== Chlamydomonas reinhardtii CHLRE_17g702950v5, GPR1/FUN34/yaaH family protein ==

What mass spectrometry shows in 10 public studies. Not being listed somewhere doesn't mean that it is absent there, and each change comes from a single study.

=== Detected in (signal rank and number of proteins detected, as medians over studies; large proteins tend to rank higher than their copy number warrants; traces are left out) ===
• cultured cells	rank 880 of 3100 (8 studies, middle half 630 to 1300)

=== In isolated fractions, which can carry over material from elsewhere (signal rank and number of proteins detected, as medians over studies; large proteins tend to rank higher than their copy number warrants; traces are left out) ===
• thylakoids, BN-PAGE gel region	rank 78 of 820 (1 study)
• cultured cells, thylakoid membranes	rank 290 of 1300 (1 study)
• cultured cells, membranes	rank 350 of 1800 (1 study)

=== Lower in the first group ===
• Chlamydomonas reinhardtii cells grown photoautotrophically in TP medium (strains CC-124, CC-125 and CC-4375 IFT46::YFP) | high light for 24 h vs normal light | 2.1x (n=12)